# OPG101, Thymidine kinase in Vaccinia virus

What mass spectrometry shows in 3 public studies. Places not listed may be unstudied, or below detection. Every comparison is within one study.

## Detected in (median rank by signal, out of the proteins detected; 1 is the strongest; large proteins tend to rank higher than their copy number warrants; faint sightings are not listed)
HFFF-TERT fibroblasts (Homo sapiens with Vaccinia virus); no. 2100 of 6500 (2 studies, 1500 to 2600)
THP-1 macrophages (Homo sapiens with Vaccinia virus); no. 4800 of 7200 (1 study)

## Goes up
human HFFF-TERT fibroblasts; vaccinia virus 4 h vs 18 h mock: 4.4x (n=3)
human HFFF-TERT fibroblasts; vaccinia virus 6 h vs 18 h mock: 8.7x (n=3)
human HFFF-TERT fibroblasts; vaccinia virus 8 h vs 18 h mock: 11x (n=3)
human HFFF-TERT fibroblasts; vaccinia virus 12 h vs 18 h mock: 12x (n=3); this study has 2 more such comparisons
human HFFF-TERT telomerase-immortalised foreskin fibroblasts; MVA infection (12 h) vs mock-infected: 29x (n=2)
human HFFF-TERT telomerase-immortalised foreskin fibroblasts; MVA infection (18 h) vs mock-infected: 35x (n=2)
human HFFF-TERT telomerase-immortalised foreskin fibroblasts; MVA infection with cytosine arabinoside (18 h) vs mock-infected: 42x (n=2)
human PANC-1 pancreatic carcinoma cells; vvDD-IL15 vaccinia virus infection vs mock: 2.6x (n=4)
PMA-differentiated human THP-1 macrophages; MVA infection (4 h) vs mock-infected (4 h): 48x (n=2)
PMA-differentiated human THP-1 macrophages; MVA infection (12 h) vs mock-infected (12 h): 130x (n=2)
PMA-differentiated human THP-1 macrophages; MVA infection with cytosine arabinoside (12 h) vs mock-infected (12 h): 120x (n=2)

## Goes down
human HFFF-TERT fibroblasts; MG132 (from 2 h after infection) vs no MG132, in vaccinia virus infection at 12 h: 1.4x (n=3)